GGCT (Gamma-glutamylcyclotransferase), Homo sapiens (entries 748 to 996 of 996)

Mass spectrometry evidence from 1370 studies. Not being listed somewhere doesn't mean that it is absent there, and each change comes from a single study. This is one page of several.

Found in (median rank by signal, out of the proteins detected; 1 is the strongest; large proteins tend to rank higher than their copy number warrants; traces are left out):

  hESC-derived organoids — #3400 of 7200 (1 study)
  right atrial appendage — #2500 of 3900 (1 study)
  HLE-B3 cells — #2800 of 4600 (1 study)
  NCI-H929 cells — #3800 of 8500 (1 study)
  liver sinusoidal endothelial cells — #3400 of 6800 (1 study)
  synovial fibroblasts — #3200 of 6000 (1 study)
  HCCLM3 cells — #3200 of 5800 (1 study)
  HFFF-TERT fibroblasts (Homo sapiens with human cytomegalovirus) — #3600 of 7300 (1 study)
  iPSC-derived cardioids — #2900 of 4600 (1 study)
  temporal artery — #2800 of 4200 (1 study)
  bronchial epithelial cells (Homo sapiens with Severe acute respiratory syndrome-related coronavirus) — #3200 of 5400 (1 study)
  SU.86.86 cells — #3900 of 7900 (1 study)
  medulloblastoma tumor — #4000 of 8300 (1 study)
  bronchial epithelial cells (Homo sapiens with Severe acute respiratory syndrome coronavirus 2) — #3300 of 5400 (1 study)
  bile duct — #3100 of 4600 (1 study)
  vertebra — #3500 of 5700 (1 study)
  SEM cells — #4200 of 8100 (1 study)
  skull — #3400 of 5100 (1 study)
  OV231 cells — #4300 of 7200 (1 study)
  induced hepatocytes — #3900 of 5900 (1 study)
  N/TERT-1 keratinocytes — #4800 of 6900 (1 study)

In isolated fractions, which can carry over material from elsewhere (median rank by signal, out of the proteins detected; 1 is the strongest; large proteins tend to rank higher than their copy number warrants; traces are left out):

  breast cancer bone metastatic cells, Dact1 condensates — #34 of 1100 (1 study)
  UL3 cells, acid-soluble proteins — #20 of 340 (1 study)
  MCF-7 cells, culture medium — #51 of 580 (1 study)
  H3255 cells, culture medium — #86 of 840 (1 study)
  MDA-MB-231 cells, perchloric acid-soluble fraction — #73 of 540 (1 study)
  SW480 cells, culture medium — #200 of 3700 (2 studies, 160 to 230)
  colorectal cancer organoids, culture medium — #220 of 3700 (1 study)
  LoVo cells, culture medium — #180 of 2100 (1 study)
  HT-29 cells, culture medium — #190 of 2200 (1 study)
  LS1034 cells, culture medium — #380 of 5700 (1 study)
  1411H cells, culture medium — #160 of 990 (1 study)
  HCC4006 cells, culture medium — #160 of 850 (1 study)
  pancreatic cancer cell lines, culture medium — #390 of 4100 (1 study)
  Huh7 cells, culture medium — #230 of 1400 (1 study)
  OMM2.5 cells, extracellular vesicles — #250 of 1600 (1 study)
  retina, lysis buffer extract — #420 of 4400 (1 study)
  THP-1 cells, culture medium — #280 of 2000 (1 study)
  COLO 205 cells, culture medium — #300 of 2200 (1 study)
  hippocampus, lysis buffer extract — #430 of 4300 (1 study)
  NALM-6 cells, SMA-resistant membranes — #160 of 580 (1 study)
  KM12L4a cells, culture medium — #360 of 2700 (1 study)
  skin, amyloid fibril extract — #300 of 1900 (1 study)
  colorectal cancer cell lines, culture medium — #470 of 4100 (1 study)
  pancreatic ductal adenocarcinoma cells, secretome — #410 of 3100 (1 study)
  blood, depleted of abundant proteins — #240 of 1100 (1 study)
  urine, extracellular vesicles — #250 of 1100 (2 studies, 84 to 420)
  glioblastoma cells, culture medium — #370 of 2300 (1 study)
  A549 cells, culture medium — #430 of 2900 (2 studies, 140 to 710)
  spinal microtissues, culture medium — #240 of 830 (1 study)
  MDA-MB-468 cells, culture medium — #400 of 2400 (1 study)
  PC-3 cells, extracellular vesicles — #500 of 3600 (1 study)
  HaCaT cells, culture medium — #250 of 890 (2 studies, 180 to 320)
  HNSCC cell lines, culture medium — #460 of 3000 (1 study)
  iPSC-derived astrocytes, culture medium — #480 of 3100 (1 study)
  HEK293F cells, cytosol — #470 of 2900 (1 study)
  BxPC-3 cells, culture medium — #440 of 2600 (1 study)
  HCC4018 cells, culture medium — #340 of 1500 (1 study)
  breast cancer cell lines, culture medium — #340 of 1500 (1 study)
  LNCaP cells, extracellular vesicles — #560 of 3800 (1 study)
  Caco-2 cells, culture medium — #420 of 2100 (2 studies, 270 to 570)
  RKO cells, culture medium — #440 of 2200 (1 study)
  HEK293 cells, culture medium — #470 of 2500 (1 study)
  MHCC97L cells, culture medium — #320 of 1100 (1 study)
  MDA-MB-231 cells, culture medium — #490 of 2500 (2 studies, 340 to 650)
  neuroblastoma tumoroids, culture medium — #350 of 1200 (1 study)
  U937 cells, culture medium — #470 of 2100 (1 study)
  HT-29 cells, extracellular vesicles — #500 of 2300 (1 study)
  lung cancer cell lines, culture medium — #670 of 4100 (1 study)
  induced pluripotent stem cells, culture medium — #420 of 1600 (1 study)
  nasal epithelial cells, mucus — #690 of 4000 (1 study)
  cancer-associated fibroblasts, culture medium — #700 of 4100 (1 study)
  MDA-MB-231 cells, cytosol — #730 of 4200 (1 study)
  myotubes, culture medium — #570 of 2500 (1 study)
  HCT116 cells, culture medium — #560 of 2400 (2 studies, 480 to 640)
  angular gyrus, sarkosyl-insoluble fraction — #730 of 4000 (1 study)
  seminal plasma, extracellular vesicles — #550 of 2200 (1 study)
  MCF7 cells, extracellular vesicles — #610 of 2600 (1 study)
  3D bone model, culture medium — #570 of 2300 (1 study)
  BEAS-2B cells, cytoplasm — #750 of 3800 (1 study)
  MIA PaCa-2 cells, culture medium — #620 of 2600 (2 studies, 590 to 650)
  retina, RIPA buffer extract — #840 of 4600 (1 study)
  bronchial epithelial cells, mucus — #790 of 4000 (1 study)
  MIA PaCa-2 cells, soluble fraction — #560 of 2000 (1 study)
  HEK293F cells, cytoplasm — #970 of 5700 (1 study)
  IMR-90 cells, soluble fraction — #1200 of 7100 (1 study)
  HBEC34-KT cells, culture medium — #1100 of 5000 (1 study)
  BLaER1 cells, chromatin — #1000 of 4800 (1 study)
  K562 cells, lysosomal insoluble fraction — #910 of 3600 (1 study)
  HEK293 cells, cytosol — #910 of 3500 (1 study)
  HUVEC, culture medium — #860 of 3100 (1 study)
  plasma cells, cell surface — #920 of 3500 (1 study)
  neuroblastoma xenograft, plasma membrane — #1100 of 4400 (1 study)
  A549 cells, late endosomes (Homo sapiens with Influenza A virus) — #1400 of 7200 (1 study)
  vascular smooth muscle cells, extracellular vesicles — #1000 of 3900 (1 study)
  NB-EBC1 cells, plasma membrane — #1300 of 5000 (1 study)
  hippocampus, RIPA buffer extract — #1200 of 4200 (1 study)
  HEK293 cells, soluble fraction — #1300 of 4300 (1 study)
  K562 cells, NP-40-soluble fraction — #1500 of 5400 (1 study)
  engineered vascular tissue, soluble extract — #1900 of 8100 (1 study)
  Huh7 cells, cytoplasm — #1600 of 5700 (1 study)
  fibroblasts, cytosol — #1700 of 6100 (1 study)
  fibroblasts, cytosol (Homo sapiens with Murine respirovirus) — #1700 of 5900 (1 study)

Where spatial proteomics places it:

  cytosol — U2OS cells, Flp-In 293 cells, HEK293 cells, SGBS adipocytes, SGBS preadipocytes, iNeurons, CFBE41o- cells, A549 cells

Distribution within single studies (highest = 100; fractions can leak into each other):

  prostate cancer cell lines 100, haematopoietic and lymphoid cancer cell lines 66, large intestine cancer cell lines 57, breast cancer cell lines 54, down to pleura cancer cell lines 17
  ABC-1 cells 100, RERF-LC-KJ cells 94, PC-3 cells 24
  SK-BR-3 cells 100, HCC70 cells 82, HCC1954 cells 76, MCF7 cells 62, down to BT-549 cells 30
  HCC1419 cells 100, T47D cells 97, MCF7 cells 61, BT-20 cells 51, down to CAL-51 cells 32
  SUM185PE cells 100, MDA-MB-453 cells 90, MDA-MB-468 cells 74, HCC1937 cells 69, down to BT-549 cells 41
  induced pluripotent stem cells 100, embryoid bodies 84, foreskin fibroblasts 56
  HT-29 cells 100, induced pluripotent stem cells 43, RKO cells 36
  embryoid bodies 100, embryonic stem cells 95, foreskin fibroblasts 51
  U-937 cells 100, PL-21 cells 90, NB4 cells 88, ME-1 cells 87, down to RS4;11 cells 32
  G-361 cells 100, A375 cells 94, SK-MEL-3 cells 61, SK-MEL-1 cells 49, down to SH-4 cells 44
  COR-L24 cells 100, KYSE-270 cells 30, TT cells 25, SU.86.86 cells 17
  embryonic stem cells 100, 2102Ep cells 60
  NUGC cells 100, MKN cells 63, HFE cells 32
  CAL-33 cells 100, SK-N-AS cells 35, HEK293T cells 22, Jurkat cells 16
  Hep3B cells 100, PH5CH hepatocytes 70, PLC/PRF/5 cells 66, HuH-6 cells 66, down to Huh7 cells 35
  A431 cells 100, MCF7 cells 84, NCI-H2030 cells 59, SK-MEL-2 cells 57, down to BLM cells 26
  U266 cells extracellular vesicles 100, MM.1S cells extracellular vesicles 24, H929 cells extracellular vesicles 10
  MIA PaCa-2 cells 100, Panc 10.05 cells 79, SW1990 cells 68, AsPC-1 cells 65, down to PANC-1 cells 39
  Hep3B cells 100, PH5CM-LTb1 cells 97, PH5CH-LTm cells 81, PH5CH cells 69, down to Huh7 cells 35
  GIN28 cells membranes 100, GIN8 cells membranes 73, GIN31 cells membranes 53, astrocytes membranes 34
  CaOV3 cells 100, NIH:OVCAR-3 cells 34, KURAMOCHI cells 26, IGROV1 cells 26, down to OVSAHO cells 18
  red blood cells 100, reticulocytes 33, bone marrow reticulocytes 12
  fractions of neural stem cells: cytosol 100, whole 87, nucleus 19
  fractions of HEK293T cells: whole 100, microsomes 67, SEC61b-positive ER membrane vesicles 31
  fractions of MDA-MB-231 cells: large extracellular vesicles 100, motile vesicles 49, blebbisomes 46, small extracellular vesicles 21

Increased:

  PeS-9 (4 µM, 48 h) vs DMSO vehicle, in human 22Rv1 prostate cancer cells: 1.7× (n=3)
  22Rv1 prostate cancer cells vs benign RWPE-1 cells, both in MEM, in human 22Rv1 prostate cancer cells vs human RWPE-1 benign prostate epithelial cells: 1.7× (n=3)
  EBV infection (7 days) vs uninfected, in primary B cells isolated from human peripheral blood and cultured: 1.5× (n=3)
  EBV infection (14 days) vs uninfected, in primary B cells isolated from human peripheral blood and cultured: 1.4× (n=3)
  triple-negative breast tumor vs matched adjacent non-tumor tissue, in surgically resected breast tissue from patients with triple-negative breast cancer: 2.5× (n=9)
  SARS-CoV-2 infection (24 h) vs mock, in human Calu-3 cells: 2.5× (n=3)
  day 43 vs day 0 of differentiation, in human cerebral organoids derived from stem cells: 1.6× (n=4)
  day 70 vs day 0 of differentiation, in human cerebral organoids derived from stem cells: 1.7× (n=4)
  day 120 vs day 0 of differentiation, in human cerebral organoids derived from stem cells: 1.8× (n=4)
  Torin vs DMSO, in cultured human cells (FamC set): 1.3× (n=4)
  rosiglitazone vs solvent control, in adipocytes differentiated in culture from stromal vascular fraction cells of human subcutaneous adipose tissue: 2.3× (n=7)
  5 µM FRB56 vs untreated, in patient-derived GNS166 glioma stem cells cultured as adherent neural stem cell cultures: 1.7× (n=4)
  HNF4A DNA-binding domain deletion vs wild type, at day 16, in immature hepatocytes (day 16 of differentiation) derived from human embryonic stem cells: 1.8× (n=4)
  day 10 vs day 0 of neuronal differentiation, in H9 human embryonic stem cells differentiating into induced neurons by NGN2 induction: 1.4× (n=2)
  iPSC 201B7 vs parental dermal fibroblasts, in human induced pluripotent stem cells 201B7 vs human dermal fibroblasts HDF1388 in culture: 2.4× (n=3)
  pro-fibrotic conditions (no bFGF, higher seeding density) vs control (bFGF), in decellularized extracellular matrix deposited by iPSC-derived cardiac fibroblasts: 3.2× (n=3)
  day 17 of differentiation vs day 0, in human induced pluripotent stem cells differentiated into keratinocytes in culture: 1.6× (n=5)
  ATP6V1E1 knockdown vs non-targeting control, in lysosomes isolated by Lyso-IP from human K562 CRISPRi cells (total lysosomal extract): 1.7× (n=3)
  day 34 vs day 22 of differentiation, in kidney organoids differentiated from human induced pluripotent stem cells: 1.8× (n=3)
  lymphocyte-rich hepatocellular carcinoma vs adjacent normal tissue, in formalin-fixed paraffin-embedded liver tissue from patients with hepatocellular carcinoma: 5.3× (n=13)
  LNCaP prostate cancer cells vs benign RWPE-1 cells, both in MEM, in human LNCaP prostate cancer cells vs human RWPE-1 benign prostate epithelial cells: 3.8× (n=3)
  lung adenocarcinoma vs squamous cell carcinoma, in formalin-fixed paraffin-embedded non-small cell lung cancer tissue: 1.8× (n=14)
  classical Hodgkin lymphoma cells vs small lymphocytic lymphoma cells, in laser-microdissected cells from FFPE lymph node tissue of a patient with composite lymphoma: 2.3× (n=4, technical repeats)
  long-term estrogen-deprived (LTED) vs parental, both serum-starved and unstimulated, in human MCF7 breast cancer cells: 2.5× (n=3)
  long-term estrogen-deprived (LTED) cells in their own estrogen-free medium vs parental cells in normal medium, in human MCF7 breast cancer cells: 2.1× (n=3)
  long-term estrogen deprivation vs parental regular medium, in human MCF7 breast cancer cells: 1.9× (n=3)
  palbociclib (7 days) vs DMSO, in serum-free culture medium of human MDA-MB-231 breast cancer cells: 1.4× (n=3)
  radioresistant vs parental (radiosensitive), in human MDA-MB-231 triple-negative breast cancer cells: 1.8× (n=3)
  Plasmax vs DMEM culture medium, in human MDA-MB-231BR breast cancer cells: quantified only in Plasmax (n=3)
  pancreatoblastoma vs normal, in formalin-fixed paraffin-embedded pancreas tissue from people: 2.1× (n=9)
  5 uM brequinar (7 days) vs DMSO, in human PaTu-8902 pancreatic cancer cells: 1.4× (n=3)
  long-term zinc treatment vs untreated, in human PC-3 prostate cancer cells: 2.1× (n=3)
  STAU1 knockdown vs control, in human RD embryonal rhabdomyosarcoma cells: 2.7× (n=3)
  erythrocytes vs circulating reticulocytes, in human erythrocytes isolated from peripheral blood vs human circulating reticulocytes isolated from peripheral blood: 3× (n=4)
  day 18 vs day 0 of neuronal induction, 2D culture, in human ReNcell neural stem cells differentiated into neurons: 1.8× (n=2)
  abrocitinib 4 weeks vs before treatment, lesional skin, in skin tape strips from adults with moderate-to-severe atopic dermatitis, abrocitinib arm: 3× (n=11)
  synovial sarcoma vs undifferentiated pleomorphic sarcoma, in formalin-fixed paraffin-embedded soft tissue sarcoma tumours from patients: 1.8× (n=8)
  periprosthetic joint infection vs non-infectious arthroplasty failure, in sonicate fluid from arthroplasty components removed at revision surgery from people: 2.4× (n=24)
  MZ1-resistant vs parental, in human SUM159 breast cancer cells: 1.6× (n=4)
  postoperative leakage vs no leakage, day 1 after surgery, in postoperative abdominal drain fluid from patients after pancreatic surgery: 1.5× (n=14)
  hypoxia vs normoxia, both at pH 7.4, in human SW1222 colorectal cancer cells: 1.5× (n=3)
  early-onset Alzheimer's disease vs age-matched cognitively unimpaired younger controls, in post-mortem middle temporal lobe grey matter from human donors: 3× (n=11)
  U266 EVs vs MM.1s EVs, in extracellular vesicles from human U266 multiple myeloma cells vs extracellular vesicles from human MM.1s multiple myeloma cells: 4.1× (n=3)
  CKD stage 5 vs CKD stage 1, in urine of adult people: 3.1× (n=9)
  reconditioning with whole blood vs decellularized, in tissue-engineered human veins: 2.4× (n=15)

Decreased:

  bone marrow (immature) reticulocytes vs circulating reticulocytes, in human bone marrow reticulocytes vs human circulating reticulocytes isolated from peripheral blood: 2.7× (n=4)
  wild-type anastellin (30 µM, 24 h) vs untreated, in conditioned basal media from primary human coronary artery smooth muscle cells: 1.8× (n=3)
  cortical organoids (BrainPhys medium) vs undifferentiated iPSCs, in 10-week cortical organoids differentiated from human induced pluripotent stem cells vs human induced pluripotent stem cells (UCLiOO017-A-1 line): 3.1× (n=3)
  STM METTL3 inhibitor vs DMSO, in cultured human cells: 1.3× (n=4)
  WEHI-092 (10 µM, 6 h) vs DMSO, in human DLD-1 colorectal cancer cells: 1.5× (n=5)
  WEHI-092 (6 h) vs DMSO, in human DLD-1 colorectal adenocarcinoma cells: 1.5× (n=5)
  gefitinib-resistant HCC827/GR vs parental HCC827, in human HCC827 lung adenocarcinoma cells: 1.6× (n=3)
  formalin fixation vs fresh-frozen, 120 min heat incubation, in human HEK293 cells: 13× (n=4)
  day 12 of hepatogenic differentiation vs day 0 undifferentiated, in human induced pluripotent stem cells undergoing hepatogenic differentiation: 1.9× (n=4)
  day 12 of HC3X differentiation vs day 0 undifferentiated, in human induced pluripotent stem cells undergoing hepatogenic differentiation: 2× (n=4)
  day 20 of HC3X differentiation vs day 0 undifferentiated, in human induced pluripotent stem cells undergoing hepatogenic differentiation: 1.7× (n=4)
  MG132 (from 2 h after infection) vs no MG132, in vaccinia virus infection at 12 h, in human HFFF-TERT fibroblasts: 1.6× (n=3)
  50 µM mitragynine (24 h) vs DMSO vehicle, in human HT-29 colorectal adenocarcinoma cells: 1.8× (n=5)
  Ngn2-induced neurons (18 days) vs hiPSCs, in human hiPSC-derived Ngn2-induced neurons vs human hiPSCs: 2.8× (n=2)
  day 40 neurons vs undifferentiated iPSCs, in human iPSC-derived NGN2-induced glial-free excitatory neurons (igNeurons) differentiated from iPSCs: 1.7× (n=3)
  day 60 vs day 5 of maturation, cTnC D65A mutant, in human iPSC-derived cardiomyocytes: 1.7× (n=3)
  day 5 vs day 0 of doxycycline-induced NGN3 differentiation, in human NGN3-inducible iPSC-derived neurons (NGN3m line) differentiated in culture: 2.9× (n=3)
  day 5 vs day 3 of doxycycline-induced NGN3 differentiation, in human NGN3-inducible iPSC-derived neurons (NGN3m line) differentiated in culture: 3.2× (n=3)
  day 4 of differentiation vs day 0 iPSCs, in human Ff-I01 iPSCs differentiated into hepatocyte-like cells in 2D culture: 2.2× (n=2)
  day 7 of differentiation vs day 0 iPSCs, in human Ff-I01 iPSCs differentiated into hepatocyte-like cells in 2D culture: 6.5× (n=3)
  day 9 of differentiation vs day 0 iPSCs, in human Ff-I01 iPSCs differentiated into hepatocyte-like cells in 2D culture: 7.3× (n=3)
  day 11 of differentiation vs day 0 iPSCs, in human Ff-I01 iPSCs differentiated into hepatocyte-like cells in 2D culture: 8.4× (n=3); this study has 3 more such comparisons
  imatinib-resistant ImR vs parental K562, both drug-free, in human K562 chronic myeloid leukemia cells and their imatinib-resistant derivative ImR: 1.9× (n=4)
  100 nM CG-428 (2 h) vs DMSO, in human KM-12 colorectal cancer cells: 2.8× (n=3)
  PC3 prostate cancer cells vs benign RWPE-1 cells, both in MEM, in human PC3 prostate cancer cells vs human RWPE-1 benign prostate epithelial cells: 1.8× (n=3)
  day 18 vs day 0 of neuronal induction, 3D culture, in human ReNcell neural stem cells differentiated into neurons: 1.5× (n=2)
  SW620 vs SW480 cells, in human SW620 colorectal adenocarcinoma cells vs human SW480 colorectal adenocarcinoma cells: 1.4× (n=3)
  Semliki Forest virus infection vs mock, in human THP-1 cells: 2.4× (n=4)
  TA shRNA knockdown vs wild type (10 days), in human WaGa Merkel cell carcinoma cells: 1.8× (n=3)

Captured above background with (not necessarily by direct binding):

  CD9-TurboID vs cytosolic TurboID, 30 min biotin, in streptavidin pull-downs of biotinylated proteins from CD9-knockout human A549 lung epithelial cells: quantified only in CD9 uninfected 30 min (n=3)
  biotin labeling vs no biotin, both after bafilomycin A1 pretreatment, in streptavidin pull-downs from human cells expressing miniTurbo-OPTN-GFP: 4.3× (n=4)
  hydroxylamine-treated (S-palmitoylated protein enrichment) vs no hydroxylamine control, in acyl-biotin exchange streptavidin pull-downs from human HEK293 cells: quantified only in hydroxylamine (n=4)
  NUDT5 Y74F-3xFlag pull-down vs untagged control pull-down, in anti-FLAG pull-downs from human HEK293T cells: 2.4× (n=3, technical repeats)
  PRICKLE2 miniTurboID vs miniTurboID alone, in streptavidin pull-downs of biotinylated proteins from human HEK293 T-REx cells expressing miniTurboID-V5: quantified only in PRICKLE2 bait (n=5)
  PRICKLE3 miniTurboID vs miniTurboID alone, in streptavidin pull-downs of biotinylated proteins from human HEK293 T-REx cells expressing miniTurboID-V5: quantified only in PRICKLE3 bait (n=5)
  APH1A-miniTurbo pull-down vs GFP-miniTurbo, both DMSO, in streptavidin pull-downs of miniTurbo proximity labelling in human KBM7 cells: 2.3× (n=3)
  Ac4GalNAz-labelled pull-down vs vehicle (DMSO) pull-down, in streptavidin pull-downs of newly synthesized extracellular matrix proteins from human NCI-H358 lung carcinoma cell tumoroids: quantified only in tumoroid Ac4GalNAz (n=4)
  HA-Ub-PA probe pull-down vs no-probe control, in anti-HA pull-downs from human SH-SY5Y neuroblastoma cell lysates: 2.1× (n=2)
  probe 2 vs Navtemadlin alone without probe, in streptavidin-enriched proteins from human SJSA-1 cells photo-crosslinked with clickable probes: quantified only in Probe 2 (n=4)
  GFP-VPS4a pull-down vs GFP control pull-down, in anti-GFP pull-downs from human U2OS cells: 4.9× (n=3)

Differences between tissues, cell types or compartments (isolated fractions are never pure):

  embryonal carcinoma cells vs foreskin fibroblasts, in Homo sapiens: quantified only in EC cells (n=3)
  late vs early endosomes, infected without amphotericin B, in Homo sapiens A549 cells: 2.3× higher (n=3)
  adipocyte-fraction EVs vs stromal vascular fraction EVs, in Homo sapiens extracellular vesicles: 2.3× lower (n=11)
  density fraction 4 (endo-lysosomal-enriched EVs) vs fraction 1 (plasma membrane-enriched EVs), in extracellular vesicles isolated by density gradient from postmortem brain tissue of individuals with Alzheimer's disease: 1.7× lower (n=8)
  immune-enriched vs tumor-enriched cellular neighborhood, in archival FFPE triple-negative breast cancer tissue, laser-microdissected cellular neighborhoods: 1.8× higher (n=4)
  cancer-associated fibroblasts vs cancer cell lines, in Homo sapiens: 2.4× lower (n=3)
  nucleus vs cytosol, resting cells, in Homo sapiens CD4+ T cells: 4.5× lower (n=3)
  membrane/organelle fraction vs cytosol, resting cells, in Homo sapiens CD4+ T cells: 3.4× lower (n=3)
  isolated cerebral vessels vs bulk cortical tissue, in cortical brain tissue of healthy adult humans: 4.3× lower (n=4)
  supermeres vs extracellular vesicle pellet, 2D culture, in conditioned medium of human DiFi colorectal cancer cells: 12× higher (n=3)
  supermeres vs extracellular vesicle pellet, 3D culture, in conditioned medium of human DiFi colorectal cancer cells: 4.1× higher (n=3)
  embryonic stem cells vs foreskin fibroblasts, in Homo sapiens: quantified only in hESCs (n=3)
  fibroblastic foci vs IPF alveoli, in laser-capture microdissected formalin-fixed lung tissue from humans: 2.9× lower (n=12)
  fibroblasts vs iPSCs, in Homo sapiens: 1.8× lower (n=3)
  foreskin fibroblasts vs H9 embryonic stem cells, in Homo sapiens: 1.5× lower (n=3)
  foreskin fibroblasts vs HS980 embryonic stem cells, in Homo sapiens: 1.8× lower (n=3)
  nuclear fraction vs cytoplasmic fraction, in Homo sapiens HEK293F cells: 9.1× lower (n=4)
  microsomes vs cell lysate, in human HEK293T cells expressing cleavable epitope-tagged REEP5: 1.5× lower (n=3)
  microsomes vs cell lysate, in human HEK293T cells expressing cleavable epitope-tagged SEC61b: 1.5× lower (n=3)
  HepG2 cells vs PH5CH hepatocytes, in Homo sapiens: 1.6× lower (n=3)
  HLE cells vs PH5CH hepatocytes, in Homo sapiens: 1.9× lower (n=3)
  HT-29 cells vs iPSCs, in Homo sapiens: 2.3× higher (n=3)
  Huh-7 Lunet hepatoma cells vs HEK293 cells, in Homo sapiens: 1.7× higher (n=4)
  neurites vs somata, wild-type ZNF804A, in Homo sapiens iPSC-derived cortical neurons: 2.2× higher (n=5)
  KURAMOCHI vs CAOV3 cells, in Homo sapiens: 3.7× lower (n=6)
  MCF-7 vs HEK293 cells, in Homo sapiens: 1.6× higher (n=3)
  MoVes vs small EVs, in extracellular vesicles from human MDA-MB-231 breast cancer cells: 2.4× higher (n=3)
  nucleus vs whole cell input, in human neural stem cells: 4× lower (n=4)
  nucleus vs cytosol, in human neural stem cells: 4.9× lower (n=4)
  hSYN1::dTomato+ neurons vs SOX2::EGFP+ progenitors at day 60, in Homo sapiens: 1.4× lower (n=3)
  islets vs exocrine tissue, non-pregnant, in Homo sapiens: 1.6× lower (n=6)
  stroma vs tumor epithelium, in Homo sapiens: 2.2× higher (n=15)
  PC3 vs 22RV1 cells, both vehicle controls in full medium, in Homo sapiens: 4.4× lower (n=2)
  whole adipose tissue vs stromal vascular fraction, in Homo sapiens: 1.5× higher (n=7)

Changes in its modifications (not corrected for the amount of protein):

  K140 acetylation (O75223): HDAC3 knockout with catalytically inactive HDAC3 vs wild type, in human HAP1 cells: 1.4× lower (n=3)